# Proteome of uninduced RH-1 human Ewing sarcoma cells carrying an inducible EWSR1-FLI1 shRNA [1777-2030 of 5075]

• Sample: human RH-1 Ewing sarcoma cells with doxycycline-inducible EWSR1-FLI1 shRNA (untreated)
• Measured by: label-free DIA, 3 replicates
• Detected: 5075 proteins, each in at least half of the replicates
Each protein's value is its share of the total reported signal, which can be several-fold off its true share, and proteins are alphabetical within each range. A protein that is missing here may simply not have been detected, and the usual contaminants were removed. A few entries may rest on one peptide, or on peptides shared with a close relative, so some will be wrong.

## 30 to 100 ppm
• ABCB11 Bile salt export pump
• ABCF3 ATP-binding cassette sub-family F member 3
• ABHD6 Monoacylglycerol lipase ABHD6
• ACAP2 Arf-GAP with coiled-coil, ANK repeat and PH domain-containing protein 2
• ADD3 Gamma-adducin
• AHNAK2 Protein AHNAK2
• AK1 Adenylate kinase isoenzyme 1
• AKAP8 A-kinase anchor protein 8
• ANAPC4 Anaphase-promoting complex subunit 4
• ANKRA2 Ankyrin repeat family A protein 2
• AP3M1 AP-3 complex subunit mu-1
• APEH Acylamino-acid-releasing enzyme
• ARHGEF12 Rho guanine nucleotide exchange factor 12
• ARPC5 Actin-related protein 2/3 complex subunit 5
• ASH2L Set1/Ash2 histone methyltransferase complex subunit ASH2
• ATAD2 ATPase family AAA domain-containing protein 2
• ATP13A1 Endoplasmic reticulum transmembrane helix translocase
• ATP5ME ATP synthase F(0) complex subunit e, mitochondrial
• ATRX Transcriptional regulator ATRX
• ATXN2 Ataxin-2
• BUD31 Protein BUD31 homolog
• CAT Catalase
• CCDC22 Coiled-coil domain-containing protein 22
• CCDC86 Coiled-coil domain-containing protein 86
• CDK5 Cyclin-dependent kinase 5
• CDK5RAP3 CDK5 regulatory subunit-associated protein 3
• CELF1 CUGBP Elav-like family member 1
• CHERP Calcium homeostasis endoplasmic reticulum protein
• CHTOP Chromatin target of PRMT1 protein
• CIAPIN1 Anamorsin
• CIT Citron Rho-interacting kinase
• CLINT1 Clathrin interactor 1
• CLPB Mitochondrial disaggregase
• CLTA Clathrin light chain A
• CRK Adapter molecule crk
• CRKL Crk-like protein
• CRMP1 Dihydropyrimidinase-related protein 1
• CTNNBL1 Beta-catenin-like protein 1
• CWF19L1 CWF19-like protein 1
• CYP4F22 Ultra-long-chain fatty acid omega-hydroxylase
• DBNL Drebrin-like protein
• DCTN4 Dynactin subunit 4
• DECR1 2,4-dienoyl-CoA reductase [(3E)-enoyl-CoA-producing], mitochondrial
• DERA Deoxyribose-phosphate aldolase
• DHX34 Probable ATP-dependent RNA helicase DHX34
• DHX8 ATP-dependent RNA helicase DHX8
• DIDO1 Death-inducer obliterator 1
• DLGAP5 Disks large-associated protein 5
• DNTTIP2 Deoxynucleotidyltransferase terminal-interacting protein 2
• DOCK8 Dedicator of cytokinesis protein 8
• DPP9 Dipeptidyl peptidase 9
• DYNC1LI2 Cytoplasmic dynein 1 light intermediate chain 2
• EARS2 Nondiscriminating glutamyl-tRNA synthetase EARS2, mitochondrial
• EIF2B1 Translation initiation factor eIF2B subunit alpha
• ELOC Elongin-C
• ELP2 Elongator complex protein 2
• EP400 E1A-binding protein p400
• ERF ETS domain-containing transcription factor ERF
• ERLIN2 Erlin-2
• EXOC7 Exocyst complex component 7
• EXOSC10 Exosome complex component 10
• EXOSC9 Exosome complex component RRP45
• FABP5 Fatty acid-binding protein 5
• FAF1 FAS-associated factor 1
• FANCD2 Fanconi anemia group D2 protein
• FBN2 Fibrillin-2
• FBXO22 F-box only protein 22
• FOXK2 Forkhead box protein K2
• GALNT2 Polypeptide N-acetylgalactosaminyltransferase 2
• GAR1 H/ACA ribonucleoprotein complex subunit 1
• GATAD2A Transcriptional repressor p66-alpha
• GIMAP4 GTPase IMAP family member 4
• GIPC1 PDZ domain-containing protein GIPC1
• GIT1 ARF GTPase-activating protein GIT1
• GIT2 ARF GTPase-activating protein GIT2
• GMPPB Mannose-1-phosphate guanylyltransferase catalytic subunit beta
• GNL2 Nucleolar GTP-binding protein 2
• GRPEL1 GrpE protein homolog 1, mitochondrial
• GSK3B Glycogen synthase kinase-3 beta
• GSTK1 Glutathione S-transferase kappa 1
• GYS1 Glycogen [starch] synthase, muscle
• H2AC21 Histone H2A type 2-B
• HCCS Holocytochrome c-type synthase
• HEXB Beta-hexosaminidase subunit beta
• HIBCH 3-hydroxyisobutyryl-CoA hydrolase, mitochondrial
• HMOX1 Heme oxygenase 1
• HNRNPLL Heterogeneous nuclear ribonucleoprotein L-like
• HSPA14 Heat shock 70 kDa protein 14
• HTATSF1 17S U2 SnRNP complex component HTATSF1
• HTT Huntingtin
• INTS3 Integrator complex subunit 3
• ITGB6 Integrin beta-6
• KAT7 Histone acetyltransferase KAT7
• KDSR 3-ketodihydrosphingosine reductase
• KIF14 Kinesin-like protein KIF14
• LAMB1 Laminin subunit beta-1
• LGALS9 Galectin-9
• LMAN2L VIP36-like protein
• LMO7 LIM domain only protein 7
• LRRFIP1 Leucine-rich repeat flightless-interacting protein 1
• LTV1 Protein LTV1 homolog
• LUC7L Putative RNA-binding protein Luc7-like 1
• MAPK3 Mitogen-activated protein kinase 3
• MAST4 Microtubule-associated serine/threonine-protein kinase 4
• METAP1 Methionine aminopeptidase 1
• MFF Mitochondrial fission factor
• MIA3 Transport and Golgi organization protein 1 homolog
• MRI1 Methylthioribose-1-phosphate isomerase
• MRPL1 Large ribosomal subunit protein uL1m
• MRPL13 Large ribosomal subunit protein uL13m
• MRPL15 Large ribosomal subunit protein uL15m
• MRPL3 Large ribosomal subunit protein uL3m
• MRPL39 Large ribosomal subunit protein mL39
• MRPL44 Large ribosomal subunit protein mL44
• MRPL46 Large ribosomal subunit protein mL46
• MRPL58 Large ribosomal subunit protein mL62
• MRPS17 Small ribosomal subunit protein uS17m
• MRPS27 Small ribosomal subunit protein mS27
• MRPS31 Small ribosomal subunit protein mS31
• MRPS34 Small ribosomal subunit protein mS34
• MRPS5 Small ribosomal subunit protein uS5m
• MTAP S-methyl-5'-thioadenosine phosphorylase
• MTHFD1L Monofunctional C1-tetrahydrofolate synthase, mitochondrial
• MTOR Serine/threonine-protein kinase mTOR
• MTX1 Metaxin-1
• MZT1 Mitotic-spindle organizing protein 1
• NAA10 N-alpha-acetyltransferase 10
• NADK2 NAD kinase 2, mitochondrial
• NBEAL2 Neurobeachin-like protein 2
• NBN Nibrin
• NCOR2 Nuclear receptor corepressor 2
• NDRG3 Protein NDRG3
• NDUFA13 NADH dehydrogenase [ubiquinone] 1 alpha subcomplex subunit 13
• NDUFB10 NADH dehydrogenase [ubiquinone] 1 beta subcomplex subunit 10
• NDUFB5 NADH dehydrogenase [ubiquinone] 1 beta subcomplex subunit 5, mitochondrial
• NELFA Negative elongation factor A
• NELFCD Negative elongation factor C/D
• NELFE Negative elongation factor E
• NID2 Nidogen-2
• NIPSNAP1 Protein NipSnap homolog 1
• NOL11 Nucleolar protein 11
• NOP14 Nucleolar protein 14
• NUDCD3 NudC domain-containing protein 3
• NUDT12 NAD-capped RNA hydrolase NUDT12
• NUP58 Nucleoporin p58/p45
• NUP85 Nuclear pore complex protein Nup85
• OBSL1 Obscurin-like protein 1
• OCIAD1 OCIA domain-containing protein 1
• PALLD Palladin
• PARN Poly(A)-specific ribonuclease PARN
• PBDC1 Protein PBDC1
• PBRM1 Protein polybromo-1
• PC Pyruvate carboxylase, mitochondrial
• PDHX Pyruvate dehydrogenase protein X component, mitochondrial
• PGP Glycerol-3-phosphate phosphatase
• PITPNA Phosphatidylinositol transfer protein alpha isoform
• PLCB3 1-phosphatidylinositol 4,5-bisphosphate phosphodiesterase beta-3
• PLP2 Proteolipid protein 2
• POLD2 DNA polymerase delta subunit 2
• POLDIP2 Polymerase delta-interacting protein 2
• POLR1C DNA-directed RNA polymerases I and III subunit RPAC1
• PON2 Serum paraoxonase/arylesterase 2
• PPIG Peptidyl-prolyl cis-trans isomerase G
• PPP1R10 Serine/threonine-protein phosphatase 1 regulatory subunit 10
• PPP6C Serine/threonine-protein phosphatase 6 catalytic subunit
• PRKAA1 5'-AMP-activated protein kinase catalytic subunit alpha-1
• PRKAG1 5'-AMP-activated protein kinase subunit gamma-1
• PRKAR2A cAMP-dependent protein kinase type II-alpha regulatory subunit
• PRPF31 U4/U6 small nuclear ribonucleoprotein Prp31
• PTGES2 Prostaglandin E synthase 2
• PTK2B Protein-tyrosine kinase 2-beta
• PTK7 Inactive tyrosine-protein kinase 7
• PTPN23 Tyrosine-protein phosphatase non-receptor type 23
• PTRH2 Peptidyl-tRNA hydrolase 2, mitochondrial
• PUM1 Pumilio homolog 1
• QDPR Dihydropteridine reductase
• QRICH1 Transcriptional regulator QRICH1
• RAB3GAP1 Rab3 GTPase-activating protein catalytic subunit
• RAB6A Ras-related protein Rab-6A
• RABEP1 Rab GTPase-binding effector protein 1
• RBM26 RNA-binding protein 26
• RBMX RNA-binding motif protein, X chromosome
• RCN2 Reticulocalbin-2
• REEP5 Receptor expression-enhancing protein 5
• RHOA Transforming protein RhoA
• RPL7L1 Ribosomal protein uL30-like
• RTN3 Reticulon-3
• SAFB2 Scaffold attachment factor B2
• SAMD4B Protein Smaug homolog 2
• SAP18 Histone deacetylase complex subunit SAP18
• SAR1B Small COPII coat GTPase SAR1B
• SCAF4 SR-related and CTD-associated factor 4
• SCRN1 Secernin-1
• SEC61A1 Protein transport protein Sec61 subunit alpha isoform 1
• SEPHS1 Selenide, water dikinase 1
• SF3A2 Splicing factor 3A subunit 2
• SHTN1 Shootin-1
• SIN3A Paired amphipathic helix protein Sin3a
• SKIC8 Superkiller complex protein 8
• SLC25A11 Mitochondrial 2-oxoglutarate/malate carrier protein
• SNRPF Small nuclear ribonucleoprotein F
• SORL1 Sortilin-related receptor
• SPATS2 Spermatogenesis-associated serine-rich protein 2
• SPECC1L Cytospin-A
• SRPK1 SRSF protein kinase 1
• SRPK2 SRSF protein kinase 2
• SRPRA Signal recognition particle receptor subunit alpha
• STK38 Serine/threonine-protein kinase 38
• STRN Striatin
• STT3B Dolichyl-diphosphooligosaccharide--protein glycosyltransferase subunit STT3B
• STX11 Syntaxin-11
• SULT1A1 Sulfotransferase 1A1
• SUN2 SUN domain-containing protein 2
• SYNM Synemin
• TASOR Protein TASOR
• TBCE Tubulin-specific chaperone E
• TBL1XR1 F-box-like/WD repeat-containing protein TBL1XR1
• TBXAS1 Thromboxane-A synthase
• TFIP11 Tuftelin-interacting protein 11
• TGFBR1 TGF-beta receptor type-1
• THOC1 THO complex subunit 1
• TJP2 Tight junction protein 2
• TMED5 Transmembrane emp24 domain-containing protein 5
• TMEM109 Voltage-gated monoatomic cation channel TMEM109
• TMEM33 Transmembrane protein 33
• TMX3 Protein disulfide-isomerase TMX3
• TNRC6B Trinucleotide repeat-containing gene 6B protein
• TOMM34 Mitochondrial import receptor subunit TOM34
• TOR1AIP1 Torsin-1A-interacting protein 1
• TRIP10 Cdc42-interacting protein 4
• TRIP11 Thyroid receptor-interacting protein 11
• TRRAP Transformation/transcription domain-associated protein
• TUBB4A Tubulin beta-4A chain
• TWF2 Twinfilin-2
• TYMS Thymidylate synthase
• UACA Uveal autoantigen with coiled-coil domains and ankyrin repeats
• UBE2Z Ubiquitin-conjugating enzyme E2 Z
• UBFD1 Ubiquitin domain-containing protein UBFD1
• UGP2 UTP--glucose-1-phosphate uridylyltransferase
• UQCRFS1 Cytochrome b-c1 complex subunit Rieske, mitochondrial
• UROD Uroporphyrinogen decarboxylase
• USP24 Ubiquitin carboxyl-terminal hydrolase 24
• USP8 Ubiquitin carboxyl-terminal hydrolase 8
• UTP4 U3 small nucleolar RNA-associated protein 4 homolog
• VAV2 Guanine nucleotide exchange factor VAV2
• VPS29 Vacuolar protein sorting-associated protein 29
• VPS36 Vacuolar protein-sorting-associated protein 36
• VTA1 Vacuolar protein sorting-associated protein VTA1 homolog
• WASHC5 WASH complex subunit 5
• WDR18 WD repeat-containing protein 18
• WDR3 WD repeat-containing protein 3
• WDR82 WD repeat-containing protein 82
• YLPM1 YLP motif-containing protein 1
• ZNF512 Zinc finger protein 512